LOC100279565 (Pyruvate phosphate dikinase regulatory protein 2) in Zea mays

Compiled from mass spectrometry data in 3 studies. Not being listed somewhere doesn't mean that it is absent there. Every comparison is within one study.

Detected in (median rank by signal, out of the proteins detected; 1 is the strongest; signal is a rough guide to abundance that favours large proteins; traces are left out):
leaf  no. 710 of 1500 (2 studies, 420 to 1000)

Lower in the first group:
leaves of popcorn inbred line L80 (low nitrogen use efficiency) at V6 stage; low nitrogen (10% N) vs high nitrogen (100% N): 1.5× (n=3)
RuBisCO-depleted leaf extracts of maize inbred B73; drought (10 days) vs well-watered, in inbred B73: 2.8× (n=3)